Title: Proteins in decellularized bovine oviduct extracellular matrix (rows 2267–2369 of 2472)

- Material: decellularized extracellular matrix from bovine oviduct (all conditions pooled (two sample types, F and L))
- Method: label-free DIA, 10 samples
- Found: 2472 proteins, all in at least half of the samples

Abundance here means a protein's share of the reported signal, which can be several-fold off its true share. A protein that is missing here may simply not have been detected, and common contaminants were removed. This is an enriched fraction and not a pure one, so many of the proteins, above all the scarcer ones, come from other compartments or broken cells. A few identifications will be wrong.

{"symbol": "RBM45", "accession": "Q3MHF0", "protein name": "RBM45 protein", "share (ppm)": 6.4, "seen in": "6/10"}
{"symbol": "DMTN", "accession": "Q08DM1", "protein name": "Dematin", "share (ppm)": 6.4, "seen in": "5/10"}
{"symbol": "ATP1A2", "accession": "A2VDL6", "protein name": "Sodium/potassium-transporting ATPase subunit alpha-2", "share (ppm)": 6.4, "seen in": "6/10"}
{"symbol": "WDR83", "accession": "Q0VCN2", "protein name": "WD repeat domain 83", "share (ppm)": 6.4, "seen in": "6/10"}
{"symbol": "PIN4", "accession": "A6QPY8", "protein name": "Peptidyl-prolyl cis-trans isomerase NIMA-interacting 4", "share (ppm)": 6.4, "seen in": "6/10"}
{"symbol": "XIAP", "accession": "G3MWG5", "protein name": "X-linked inhibitor of apoptosis", "share (ppm)": 6.4, "seen in": "6/10"}
{"symbol": "HTRA1", "accession": "F1N152", "protein name": "Serine protease HTRA1", "share (ppm)": 6.4, "seen in": "6/10"}
{"symbol": "SVEP1", "accession": "F1MNH3", "protein name": "Sushi, von Willebrand factor type A, EGF and pentraxin domain containing 1", "share (ppm)": 6.3, "seen in": "7/10"}
{"symbol": "MXRA8", "accession": "Q148M6", "protein name": "Matrix remodeling-associated protein 8", "share (ppm)": 6.3, "seen in": "7/10"}
{"symbol": "PREB", "accession": "E1BL12", "protein name": "Prolactin regulatory element binding", "share (ppm)": 6.3, "seen in": "5/10"}
{"symbol": "NDRG3", "accession": "A7MB28", "protein name": "Protein NDRG3", "share (ppm)": 6.3, "seen in": "5/10"}
{"symbol": "SMUG1", "accession": "Q59I47", "protein name": "Single-strand selective monofunctional uracil DNA glycosylase", "share (ppm)": 6.3, "seen in": "6/10"}
{"symbol": "CDH3", "accession": "E1BGT1", "protein name": "Cadherin-3", "share (ppm)": 6.3, "seen in": "5/10"}
{"symbol": "GFAP", "accession": "Q28115", "protein name": "Glial fibrillary acidic protein", "share (ppm)": 6.3, "seen in": "6/10"}
{"symbol": "SUN1", "accession": "G3MWU2", "protein name": "Sad1 and UNC84 domain containing 1", "share (ppm)": 6.2, "seen in": "7/10"}
{"symbol": "BEB3", "accession": "A0A3Q1MR36", "protein name": "Anion exchange protein", "share (ppm)": 6.2, "seen in": "5/10"}
{"symbol": "NDUFA9", "accession": "P34943", "protein name": "NADH dehydrogenase [ubiquinone] 1 alpha subcomplex subunit 9, mitochondrial", "share (ppm)": 6.2, "seen in": "6/10"}
{"symbol": "DR1", "accession": "Q2KJ19", "protein name": "Down-regulator of transcription 1", "share (ppm)": 6.2, "seen in": "5/10"}
{"symbol": "S100A16", "accession": "Q0VCM0", "protein name": "Protein S100-A16", "share (ppm)": 6.2, "seen in": "5/10"}
{"symbol": "LIMA1", "accession": "A0A3Q1M208", "protein name": "LIM domain and actin binding 1", "share (ppm)": 6.2, "seen in": "7/10"}
{"symbol": "CTTNBP2NL", "accession": "A0A3Q1MCY6", "protein name": "CTTNBP2 N-terminal like", "share (ppm)": 6.1, "seen in": "6/10"}
{"symbol": "FSD1L", "accession": "A0A3Q1LQM2", "protein name": "Fibronectin type III and SPRY domain containing 1 like", "share (ppm)": 6.1, "seen in": "6/10"}
{"symbol": "USP14", "accession": "Q0IIF7", "protein name": "Ubiquitin carboxyl-terminal hydrolase 14", "share (ppm)": 6.1, "seen in": "5/10"}
{"symbol": "AP1M1/AP1M2", "accession": "Q2KJ81", "protein name": "AP-1 complex subunit mu-1", "share (ppm)": 6.1, "seen in": "6/10"}
{"symbol": "CREG1", "accession": "F1MX50", "protein name": "Cellular repressor of E1A stimulateds 1", "share (ppm)": 6.1, "seen in": "5/10"}
{"symbol": "SAE1", "accession": "A2VE14", "protein name": "SUMO-activating enzyme subunit 1", "share (ppm)": 6.1, "seen in": "6/10"}
{"symbol": "DTD2", "accession": "E1B937", "protein name": "D-aminoacyl-tRNA deacylase", "share (ppm)": 6.1, "seen in": "5/10"}
{"symbol": "PMM2", "accession": "Q3SZJ9", "protein name": "Phosphomannomutase 2", "share (ppm)": 6.1, "seen in": "5/10"}
{"symbol": "PLVAP", "accession": "Q3ZC85", "protein name": "Plasmalemma vesicle associated protein", "share (ppm)": 6.1, "seen in": "5/10"}
{"symbol": "ARMC3", "accession": "E1BPV0", "protein name": "Armadillo repeat containing 3", "share (ppm)": 6, "seen in": "5/10"}
{"symbol": "CRELD2", "accession": "Q2KIT5", "protein name": "Protein disulfide isomerase CRELD2", "share (ppm)": 6, "seen in": "5/10"}
{"symbol": "LRRFIP1", "accession": "A0A3Q1LJK1", "protein name": "LRR binding FLII interacting protein 1", "share (ppm)": 6, "seen in": "5/10"}
{"symbol": "HOMER3", "accession": "F1MW19", "protein name": "Homer scaffold protein 3", "share (ppm)": 6, "seen in": "5/10"}
{"symbol": "TNPO1", "accession": "Q3SYU7", "protein name": "Transportin-1", "share (ppm)": 6, "seen in": "5/10"}
{"symbol": "AGAP1", "accession": "A0A3Q1LQ31", "protein name": "ArfGAP with GTPase domain, ankyrin repeat and PH domain 1", "share (ppm)": 6, "seen in": "5/10"}
{"symbol": "G5E5T5", "accession": "G5E5T5", "protein name": "Ig-like domain-containing protein", "share (ppm)": 6, "seen in": "5/10"}
{"symbol": "EIF4E2", "accession": "A0A3Q1LSC2", "protein name": "Eukaryotic translation initiation factor 4E family member 2", "share (ppm)": 5.9, "seen in": "5/10"}
{"symbol": "C3H1orf87", "accession": "E1BCG0", "protein name": "Chromosome 3 C1orf87 homolog", "share (ppm)": 5.9, "seen in": "7/10"}
{"symbol": "IFT46", "accession": "Q1LZB4", "protein name": "Intraflagellar transport protein 46 homolog", "share (ppm)": 5.9, "seen in": "5/10"}
{"symbol": "OSBP", "accession": "E1BPW1", "protein name": "Oxysterol-binding protein", "share (ppm)": 5.9, "seen in": "5/10"}
{"symbol": "SPRYD4", "accession": "Q0P5G9", "protein name": "SPRY domain containing 4", "share (ppm)": 5.9, "seen in": "7/10"}
{"symbol": "MYZAP", "accession": "A0A3Q1N3X0", "protein name": "Myocardial zonula adherens protein", "share (ppm)": 5.9, "seen in": "7/10"}
{"symbol": "UROD", "accession": "A0A3Q1LPF4", "protein name": "Uroporphyrinogen decarboxylase", "share (ppm)": 5.8, "seen in": "5/10"}
{"symbol": "KLC1", "accession": "A6H7H2", "protein name": "Kinesin light chain", "share (ppm)": 5.8, "seen in": "6/10"}
{"symbol": "COMMD2", "accession": "A7YWP6", "protein name": "COMM domain containing 2", "share (ppm)": 5.8, "seen in": "5/10"}
{"symbol": "SMCHD1", "accession": "F6RF21", "protein name": "Structural maintenance of chromosomes flexible hinge domain containing 1", "share (ppm)": 5.8, "seen in": "5/10"}
{"symbol": "GAL3ST3", "accession": "Q0VCH4", "protein name": "Galactose-3-O-sulfotransferase 3", "share (ppm)": 5.8, "seen in": "6/10"}
{"symbol": "NUP58", "accession": "A5D7B3", "protein name": "Nucleoporin 58", "share (ppm)": 5.7, "seen in": "5/10"}
{"symbol": "RPS6KA3", "accession": "A0A3Q1LZ53", "protein name": "Ribosomal protein S6 kinase", "share (ppm)": 5.7, "seen in": "5/10"}
{"symbol": "SRP54", "accession": "Q2T9U1", "protein name": "Signal recognition particle subunit SRP54", "share (ppm)": 5.7, "seen in": "6/10"}
{"symbol": "MCM3", "accession": "A4FUD9", "protein name": "DNA replication licensing factor MCM3", "share (ppm)": 5.7, "seen in": "6/10"}
{"symbol": "NOP2", "accession": "F1N3G2", "protein name": "NOP2 nucleolar protein", "share (ppm)": 5.7, "seen in": "5/10"}
{"symbol": "VAPA", "accession": "Q0VCY1", "protein name": "Vesicle-associated membrane protein-associated protein A", "share (ppm)": 5.7, "seen in": "5/10"}
{"symbol": "PIBF1", "accession": "A0A3Q1MK89", "protein name": "Progesterone immunomodulatory binding factor 1", "share (ppm)": 5.7, "seen in": "6/10"}
{"symbol": "NIT1", "accession": "Q32LH4", "protein name": "Deaminated glutathione amidase", "share (ppm)": 5.6, "seen in": "5/10"}
{"symbol": "RPS29", "accession": "P62276", "protein name": "Small ribosomal subunit protein uS14", "share (ppm)": 5.6, "seen in": "5/10"}
{"symbol": "C8B", "accession": "F1N102", "protein name": "Complement component 8 subunit beta", "share (ppm)": 5.6, "seen in": "5/10"}
{"symbol": "SKIV2L", "accession": "E1BMS0", "protein name": "Ski2 like RNA helicase", "share (ppm)": 5.6, "seen in": "5/10"}
{"symbol": "CPNE8", "accession": "A0A3Q1LMG7", "protein name": "Copine 8", "share (ppm)": 5.5, "seen in": "5/10"}
{"symbol": "C1QB", "accession": "Q2KIV9", "protein name": "Complement C1q subcomponent subunit B", "share (ppm)": 5.5, "seen in": "6/10"}
{"symbol": "BORCS6", "accession": "Q3SX20", "protein name": "BLOC-1-related complex subunit 6", "share (ppm)": 5.5, "seen in": "5/10"}
{"symbol": "EPS15", "accession": "A0A3Q1M4C3", "protein name": "Epidermal growth factor receptor pathway substrate 15", "share (ppm)": 5.5, "seen in": "5/10"}
{"symbol": "NPNT", "accession": "A0A3Q1MK20", "protein name": "Nephronectin", "share (ppm)": 5.5, "seen in": "5/10"}
{"symbol": "BAIAP2", "accession": "Q5EAD0", "protein name": "BAR/IMD domain-containing adapter protein 2", "share (ppm)": 5.5, "seen in": "7/10"}
{"symbol": "CST6", "accession": "Q5DPW9", "protein name": "Cystatin E/M", "share (ppm)": 5.5, "seen in": "5/10"}
{"symbol": "HIP1", "accession": "F1MWF0", "protein name": "Huntingtin interacting protein 1", "share (ppm)": 5.4, "seen in": "5/10"}
{"symbol": "MYBBP1A", "accession": "E1BKX3", "protein name": "MYB binding protein 1a", "share (ppm)": 5.4, "seen in": "5/10"}
{"symbol": "CEP131", "accession": "A0A3Q1M3D3", "protein name": "Centrosomal protein 131", "share (ppm)": 5.4, "seen in": "5/10"}
{"symbol": "PPIG", "accession": "A8E658", "protein name": "PPIG protein", "share (ppm)": 5.4, "seen in": "5/10"}
{"symbol": "TECR", "accession": "Q3ZCD7", "protein name": "Very-long-chain enoyl-CoA reductase", "share (ppm)": 5.4, "seen in": "7/10"}
{"symbol": "RRAD", "accession": "F1MMK7", "protein name": "GTP-binding protein", "share (ppm)": 5.4, "seen in": "5/10"}
{"symbol": "EXOG", "accession": "E1BAZ9", "protein name": "Exo/endonuclease G", "share (ppm)": 5.4, "seen in": "5/10"}
{"symbol": "RTCA", "accession": "Q2HJ88", "protein name": "RNA 3'-terminal phosphate cyclase", "share (ppm)": 5.3, "seen in": "6/10"}
{"symbol": "KIF1C", "accession": "A0A3Q1N141", "protein name": "Kinesin family member 1C", "share (ppm)": 5.3, "seen in": "7/10"}
{"symbol": "HSPBP1", "accession": "Q2KJ77", "protein name": "HSPA (Heat shock 70kDa) binding protein, cytoplasmic cochaperone 1", "share (ppm)": 5.3, "seen in": "6/10"}
{"symbol": "HSPA12A", "accession": "A0A3Q1M166", "protein name": "Heat shock protein family A (Hsp70) member 12A", "share (ppm)": 5.3, "seen in": "6/10"}
{"symbol": "KNG2", "accession": "P01045", "protein name": "Kininogen-2", "share (ppm)": 5.3, "seen in": "6/10"}
{"symbol": "STK4", "accession": "Q5E9L6", "protein name": "Serine/threonine-protein kinase 4", "share (ppm)": 5.2, "seen in": "5/10"}
{"symbol": "KIAA1217", "accession": "A0A3Q1LL88", "protein name": "KIAA1217", "share (ppm)": 5.2, "seen in": "6/10"}
{"symbol": "STXBP3", "accession": "A0A3Q1MWU8", "protein name": "Syntaxin binding protein 3", "share (ppm)": 5.2, "seen in": "5/10"}
{"symbol": "ALAD", "accession": "Q58DK5", "protein name": "Delta-aminolevulinic acid dehydratase", "share (ppm)": 5.1, "seen in": "7/10"}
{"symbol": "RBM12", "accession": "F1MND5", "protein name": "RNA binding motif protein 12", "share (ppm)": 5.1, "seen in": "5/10"}
{"symbol": "TMX3", "accession": "A6QL97", "protein name": "Thioredoxin related transmembrane protein 3", "share (ppm)": 5.1, "seen in": "5/10"}
{"symbol": "NUDCD1", "accession": "A0A3Q1N2D0", "protein name": "NudC domain-containing protein 1", "share (ppm)": 5, "seen in": "6/10"}
{"symbol": "C1S", "accession": "Q0VCX1", "protein name": "Complement C1s subcomponent", "share (ppm)": 5, "seen in": "6/10"}
{"symbol": "SCRN1", "accession": "P83939", "protein name": "Secernin-1", "share (ppm)": 5, "seen in": "5/10"}
{"symbol": "DLG1", "accession": "A0A3Q1M7J1", "protein name": "Discs large MAGUK scaffold protein 1", "share (ppm)": 5, "seen in": "7/10"}
{"symbol": "USP47", "accession": "A0A3Q1NK97", "protein name": "Deubiquitinating enzyme 47", "share (ppm)": 4.9, "seen in": "5/10"}
{"symbol": "WASHC3", "accession": "Q05B58", "protein name": "WASH complex subunit 3", "share (ppm)": 4.9, "seen in": "6/10"}
{"symbol": "ZCCHC8", "accession": "F1MM78", "protein name": "TRAMP-like complex RNA-binding factor ZCCHC8", "share (ppm)": 4.8, "seen in": "5/10"}
{"symbol": "PPP4R1", "accession": "F1MRS1", "protein name": "Protein phosphatase 4 regulatory subunit 1", "share (ppm)": 4.8, "seen in": "5/10"}
{"symbol": "HSDL2", "accession": "A4FUZ6", "protein name": "Hydroxysteroid dehydrogenase-like protein 2", "share (ppm)": 4.8, "seen in": "5/10"}
{"symbol": "ARPC1B", "accession": "Q58CQ2", "protein name": "Actin-related protein 2/3 complex subunit 1B", "share (ppm)": 4.8, "seen in": "5/10"}
{"symbol": "PTPRS", "accession": "A0A3Q1LNY4", "protein name": "Protein-tyrosine-phosphatase", "share (ppm)": 4.7, "seen in": "6/10"}
{"symbol": "CCDC93", "accession": "A4IFE0", "protein name": "Coiled-coil domain-containing protein 93", "share (ppm)": 4.7, "seen in": "5/10"}
{"symbol": "EDC3", "accession": "E1BEA2", "protein name": "Enhancer of mRNA-decapping protein 3", "share (ppm)": 4.7, "seen in": "5/10"}
{"symbol": "UBAC1", "accession": "Q0VBZ2", "protein name": "UBA domain containing 1", "share (ppm)": 4.7, "seen in": "6/10"}
{"symbol": "TEX9", "accession": "A0A3Q1N7X7", "protein name": "Testis expressed 9", "share (ppm)": 4.6, "seen in": "5/10"}
{"symbol": "MCM7", "accession": "Q3ZBH9", "protein name": "DNA replication licensing factor MCM7", "share (ppm)": 4.6, "seen in": "5/10"}
{"symbol": "FECH", "accession": "P22600", "protein name": "Ferrochelatase, mitochondrial", "share (ppm)": 4.6, "seen in": "5/10"}
{"symbol": "TAOK3", "accession": "A0A3Q1LPH8", "protein name": "TAO kinase 3", "share (ppm)": 4.6, "seen in": "6/10"}
{"symbol": "LOC504773", "accession": "Q32L58", "protein name": "C-C motif chemokine", "share (ppm)": 4.5, "seen in": "6/10"}
{"symbol": "DNAH8", "accession": "E1B9R5", "protein name": "Dynein axonemal heavy chain 8", "share (ppm)": 4.5, "seen in": "6/10"}